PDXDC1, Pyridoxal-dependent decarboxylase domain-containing protein 1, Bos taurus

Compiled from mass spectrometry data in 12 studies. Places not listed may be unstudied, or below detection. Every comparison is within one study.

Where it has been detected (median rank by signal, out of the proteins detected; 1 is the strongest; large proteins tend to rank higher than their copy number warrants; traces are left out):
- submandibular gland: no. 200 of 3100 (1 study)
- embryo: no. 450 of 1700 (1 study)
- oocytes: no. 500 of 840 (1 study)
- 8-12 cell embryo: no. 760 of 1600 (1 study)
- granulosa cells: no. 1200 of 4100 (1 study)
- kidney: no. 1400 of 5200 (1 study)
- MDBK cells (Bos taurus with Caprine alphaherpesvirus 1): no. 1200 of 3100 (1 study)
- MDBK cells: no. 1200 of 3100 (1 study)
- testis: no. 1600 of 4400 (1 study)
- rumen epithelium: no. 1400 of 3000 (1 study)
- anterior pituitary: no. 2000 of 3800 (1 study)
- myoblasts: no. 2300 of 4800 (1 study)

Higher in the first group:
- heat inactivation after EV depletion vs no heat inactivation — small extracellular vesicles isolated by ultracentrifugation from foetal bovine serum — 2.9× (n=3)
- heat inactivation after EV depletion vs heat inactivation before EV depletion — small extracellular vesicles isolated by ultracentrifugation from foetal bovine serum — 2.5× (n=3)